# Cleavage and polyadenylation factor complex subunit C74.02c (SPCC74.02c), Schizosaccharomyces pombe

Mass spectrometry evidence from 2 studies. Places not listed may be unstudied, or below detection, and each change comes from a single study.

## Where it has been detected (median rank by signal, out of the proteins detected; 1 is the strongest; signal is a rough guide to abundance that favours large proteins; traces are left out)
cultured cells — no. 2300 of 3600 (1 study)

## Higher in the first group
Schizosaccharomyces pombe whole-cell lysates; phosphate-free medium for 4 h vs before starvation: 1.4x
Schizosaccharomyces pombe whole-cell lysates; phosphate-free medium for 8 h vs before starvation: 1.3x
Schizosaccharomyces pombe whole-cell lysates; phosphate-free medium for 12 h vs before starvation: 1.4x
Schizosaccharomyces pombe whole-cell lysates; phosphate-free medium for 24 h vs before starvation: 1.5x